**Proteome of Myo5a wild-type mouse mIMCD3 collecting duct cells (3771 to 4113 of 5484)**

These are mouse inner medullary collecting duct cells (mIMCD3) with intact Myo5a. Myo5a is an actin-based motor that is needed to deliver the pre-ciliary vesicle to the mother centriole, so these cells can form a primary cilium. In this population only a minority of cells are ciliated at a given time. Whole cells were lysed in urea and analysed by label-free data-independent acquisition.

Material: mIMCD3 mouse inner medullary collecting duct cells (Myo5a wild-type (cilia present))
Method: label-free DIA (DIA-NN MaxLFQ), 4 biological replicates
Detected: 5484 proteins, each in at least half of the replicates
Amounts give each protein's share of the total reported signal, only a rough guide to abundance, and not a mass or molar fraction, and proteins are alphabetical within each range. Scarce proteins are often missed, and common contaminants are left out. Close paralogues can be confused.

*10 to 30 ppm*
Abcb8 [Q9CXJ4]
Abhd17b [Q7M759]
Abi2 [P62484]
Abl2 [Q4JIM5]
Abr [Q5SSL4]
Acbd5 [Q5XG73]
Acd [Q5EE38]
Actr5 [Q80US4]
Actr8 [Q8R2S9]
Afap1 [Q80YS6]
Agpat3 [Q9D517]
Ahdc1 [Q6PAL7]
Ajuba [Q91XC0]
Akap10 [O88845]
Alcam [Q61490]
Aldh3b1 [Q80VQ0]
Als2 [Q920R0]
Ankrd40 [Q5SUE8]
Anks1a [P59672]
Antkmt [Q501J2]
Ap1m2 [Q9WVP1]
Ap3d1 [O54774]
Aptx [Q7TQC5]
Arfrp1 [Q8BXL7]
Arhgap17 [Q3UIA2]
Arhgap27 [A2AB59]
Arid4a [F8VPQ2]
Arih1 [Q9Z1K5]
Arl14ep [Q8BIX3]
Arl15 [Q8BGR6]
Arvcf [P98203]
Ate1 [Q9Z2A5]
Atl3 [Q91YH5]
Atp11a [P98197]
Atp7a [Q64430]
Baz1b [Q9Z277]
Bbx [Q8VBW5]
Bclaf3 [A2AG58]
Bloc1s1 [O55102]
Bltp3b [A2RSJ4]
Bnip1 [Q6QD59]
Brd7 [O88665]
Bri3bp [Q8BXV2]
Bst1 [Q64277]
Ca2 [P00920]
Cactin [Q9CS00]
Carmil1 [Q6EDY6]
Cask [O70589]
Casp2 [P29594]
Cbl [P22682]
Cc2d1a [Q8K1A6]
Ccdc25 [Q78PG9]
Ccdc50 [Q810U5]
Cda [P56389]
Cdc34 [Q8CFI2]
Cdca3 [Q99M54]
Cdca5 [Q9CPY3]
Cdca7l [Q922M5]
Cdcp1 [Q5U462]
Cdk7 [Q03147]
Cdt1 [Q8R4E9]
Cep131 [Q62036]
Chchd1 [Q9CQA6]
Chid1 [Q922Q9]
Ciao2a [Q9DCL2]
Cisd2 [Q9CQB5]
Clip2 [Q9Z0H8]
Clk3 [O35492]
Clmn [Q8C5W0]
Cnnm2 [Q3TWN3]
Cnot11 [Q9CWN7]
Commd1 [Q8K4M5]
Commd10 [Q8JZY2]
Commd9 [Q8K2Q0]
Coq4 [Q8BGB8]
Cp [Q61147]
Cpeb4 [Q7TN98]
Cr1l [Q64735]
Ctbs [Q8R242]
Ctnnal1 [O88327]
Cuedc2 [Q9CXX9]
Cyb5r1 [Q9DB73]
Cyhr1 [Q9QXA1]
Dbi [P31786]
Dcp2 [Q9CYC6]
Dcun1d5 [Q9CXV9]
Dhrs13 [Q5SS80]
Dhx30 [Q99PU8]
Dhx33 [Q80VY9]
Dip2a [Q8BWT5]
Dnajb12 [Q9QYI4]
Dnajc24 [Q91ZF0]
Dnm1 [P39053]
Dnmbp [Q6TXD4]
Dph5 [Q9CWQ0]
Dpp8 [Q80YA7]
Dst [Q91ZU6]
Dync2li1 [Q8K0T2]
Ears2 [Q9CXJ1]
Ece1 [Q4PZA2]
Ehbp1l1 [Q99MS7]
Eif2ak2 [Q03963]
Elf2 [Q9JHC9]
Endog [O08600]
Ephb4 [P54761]
Erbb2 [P70424]
Ercc6l [Q8BHK9]
Erfe [Q6PGN1]
Ess2 [O70279]
Eva1b [Q8K2Y3]
Evi5 [P97366]
Exoc5 [Q3TPX4]
Eya3 [P97480]
Fadd [Q61160]
Fanca [Q9JL70]
Fblim1 [Q71FD7]
Fbln1 [Q08879]
Fbxl15 [Q91W61]
Fbxo38 [Q8BMI0]
Fbxw8 [Q8BIA4]
Fn3krp [Q8K274]
Fndc3b [Q6NWW9]
Gabpb2 [P81069]
Gale [Q8R059]
Gcc1 [Q9D4H2]
Gclc [P97494]
Gdf15 [Q9Z0J7]
Gemin8 [Q8BHE1]
Get4 [Q9D1H7]
Gga2 [Q6P5E6]
Gls2 [Q571F8]
Gm2a [Q60648]
Gmip [Q6PGG2]
Gmppa [Q922H4]
Golga4 [Q91VW5]
Gpatch4 [Q3TFK5]
Gpatch8 [A2A6A1]
Gripap1 [Q8VD04]
Gsk3a [Q2NL51]
Gtpbp6 [Q3U6U5]
H2-D1 [P01899]
Hacl1 [Q9QXE0]
Heatr5a [Q5PRF0]
Heg1 [E9Q7X6]
Hgsnat [Q3UDW8]
Hm13 [Q9D8V0]
Hmbs [P22907]
Hmox1 [P14901]
Htt [P42859]
Icoslg [Q9JHJ8]
Ifi30 [Q9ESY9]
Ift140 [E9PY46]
Ino80b [Q99PT3]
Insr [P15208]
Irf2bp1 [Q8R3Y8]
Irs2 [P81122]
Itm2b [O89051]
Jak1 [P52332]
Katnal1 [Q8K0T4]
Kcmf1 [Q80UY2]
Kctd10 [Q922M3]
Kiaa0319l [Q8K135]
Kif15 [Q6P9L6]
Kif16b [B1AVY7]
Kif22 [Q3V300]
Kif23 [E9Q5G3]
Kif3b [Q61771]
Kifap3 [P70188]
Kri1 [Q8VDQ9]
Kti12 [Q9D1R2]
Lactb [Q9EP89]
Lats1 [Q8BYR2]
Lgr4 [A2ARI4]
Ltv1 [Q6NSQ7]
Macrod1 [Q922B1]
Magt1 [Q9CQY5]
Malsu1 [Q9CWV0]
Meak7 [Q8K0P3]
Med12 [A2AGH6]
Med24 [Q99K74]
Med31 [Q9CXU1]
Med9 [Q8VCS6]
Mef2d [Q63943]
Met [P16056]
Mff [Q6PCP5]
Mfsd1 [Q9DC37]
Mindy1 [Q76LS9]
Mios [Q8VE19]
Mitd1 [Q8VDV8]
Mlec [Q6ZQI3]
Mogs [Q80UM7]
Mpp1 [P70290]
Mpzl1 [Q3TEW6]
Mrpl57 [Q9CQF8]
Mrps12 [O35680]
Mrps18a [Q99N85]
Mrrf [Q9D6S7]
Mterf2 [Q8BKY8]
Mtfr1l [Q9CWE0]
Mtmr3 [Q8K296]
Mttp [O08601]
Myl6b [Q8CI43]
Myo5a [Q99104]
N4bp3 [Q8C7U1]
Naa38 [Q9D2U5]
Nck1 [Q99M51]
Ncoa3 [O09000]
Ndc80 [Q9D0F1]
Neo1 [P97798]
Nexn [Q7TPW1]
Nf1 [Q04690]
Nmi [O35309]
Npc1 [O35604]
Ntan1 [Q64311]
Osbpl2 [Q8BX94]
P3h1 [Q3V1T4]
Paat [Q9D2Q3]
Pacc1 [Q9D771]
Pacsin3 [Q99JB8]
Pan2 [Q8BGF7]
Parp10 [Q8CIE4]
Parp3 [Q3ULW8]
Pbxip1 [Q3TVI8]
Pcolce [Q61398]
Pdp1 [Q3UV70]
Pdss2 [Q33DR3]
Peak1 [Q69Z38]
Pex6 [Q99LC9]
Pik3ca [P42337]
Pimreg [Q8BFY7]
Pip5k1c [O70161]
Pno1 [Q9CPS7]
Pnpla8 [Q8K1N1]
Pnpo [Q91XF0]
Polr1b [P70700]
Polr2j [O08740]
Ppan [Q91YU8]
Ppp2r5b [Q6PD28]
Proser1 [Q5PRE5]
Psd3 [Q2PFD7]
Psmc3ip [O35047]
Pter [Q60866]
Ptpmt1 [Q66GT5]
Ptpn9 [O35239]
Pwwp3a [Q6DID5]
UPF0688 protein C1orf174 homolog (Q80WR5)
Uncharacterized protein C9orf85 homolog (Q9CQ90)
Qrsl1 [Q9CZN8]
Rab3ip [Q68EF0]
Rad51c [Q924H5]
Ramac [Q9CQY2]
Rbm12b2 [Q66JV4]
Rbm34 [Q8C5L7]
Rbms1 [Q91W59]
Rexo2 [Q9D8S4]
Rfc1 [P35601]
Rif1 [Q6PR54]
Rilpl1 [Q9JJC6]
Rimoc1 [Q8BR90]
Ring1 [O35730]
Rint1 [Q8BZ36]
Rmdn3 [Q3UJU9]
Rmnd5a [Q80YQ8]
Rnf114 [Q9ET26]
Rnf214 [Q8BFU3]
Rock1 [P70335]
Rpap1 [Q80TE0]
Rprd1a [Q8VDS4]
Rrp8 [Q9DB85]
Rufy2 [Q8R4C2]
Samd4a [Q8CBY1]
Scamp1 [Q8K021]
Sdcbp [O08992]
Selenbp1 [P17563]
Senp1 [P59110]
Septin14 [Q9DA97]
Septin4 [P28661]
Septin5 [Q9Z2Q6]
Setdb1 [O88974]
Sft2d2 [Q8VD57]
Sike1 [Q9CPR7]
Sirt1 [Q923E4]
Slc39a10 [Q6P5F6]
Slmap [Q3URD3]
Smap1 [Q91VZ6]
Smc5 [Q8CG46]
Sorl1 [O88307]
Spc25 [Q3UA16]
Spice1 [Q8C804]
Stambpl1 [Q76N33]
Steap1 [Q9CWR7]
Sting1 [Q3TBT3]
Stom [P54116]
Stx11 [Q9D3G5]
Stx16 [Q8BVI5]
Stx8 [O88983]
Stxbp4 [Q9WV89]
Syf2 [Q9D198]
Szrd1 [Q6NXN1]
Tacc1 [Q6Y685]
Tbc1d5 [Q80XQ2]
Tbc1d9b [Q5SVR0]
Tjp3 [Q9QXY1]
Tma7 [Q8K003]
Tmco1 [Q921L3]
Tmem109 [Q3UBX0]
Tmem214 [Q8BM55]
Tmem237 [Q3V0J1]
Tmx1 [Q8VBT0]
Tnip1 [Q9WUU8]
Tnpo2 [Q99LG2]
Tom1l1 [Q923U0]
Tonsl [Q6NZL6]
Tor1a [Q9ER39]
Tp53bp2 [Q8CG79]
Tpx2 [A2APB8]
Trappc12 [Q8K2L8]
Trim3 [Q9R1R2]
Trpv4 [Q9EPK8]
Ttc4 [Q8R3H9]
Ttc5 [Q99LG4]
Ttf2 [Q5NC05]
Ube3c [Q80U95]
Ube4a [E9Q735]
Ubxn4 [Q8VCH8]
Usf2 [Q64705]
Utp6 [Q8VCY6]
Uxs1 [Q91XL3]
Vars2 [Q3U2A8]
Vsnl1 [P62761]
Wasf1 [Q8R5H6]
Wdfy1 [E9Q4P1]
Wdr4 [Q9EP82]
Wdr46 [Q9Z0H1]
Xrcc6 [P23475]
Yeats4 [Q9CR11]
Yipf5 [Q9EQQ2]
Yrdc [Q3U5F4]
Zfyve19 [Q9DAZ9]
Znf451 [Q8C0P7]
Znf516 [Q7TSH3]
Znf618 [Q80YY7]
Znhit6 [Q3UFB2]